Ig-like domain-containing protein (F1MH40), Bos taurus

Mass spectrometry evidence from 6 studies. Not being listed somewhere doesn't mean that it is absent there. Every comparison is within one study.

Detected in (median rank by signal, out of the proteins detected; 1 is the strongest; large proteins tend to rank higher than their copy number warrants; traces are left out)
milk  #25 of 400 (1 study)
cottage cheese (microbial community with Bos taurus)  #37 of 700 (1 study)
yogurt (microbial community with Bos taurus)  #38 of 580 (1 study)
sour cream (microbial community with Bos taurus)  #39 of 400 (1 study)
foodcrust  #120 of 230 (1 study)
milk somatic cells  #360 of 1500 (1 study)
8-12 cell embryo  #920 of 1600 (1 study)

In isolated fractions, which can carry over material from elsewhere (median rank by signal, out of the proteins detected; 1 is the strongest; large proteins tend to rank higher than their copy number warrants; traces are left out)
infant formula, extracellular vesicles  #34 of 480 (1 study)
blood serum, filter-retained particles  #170 of 1100 (1 study)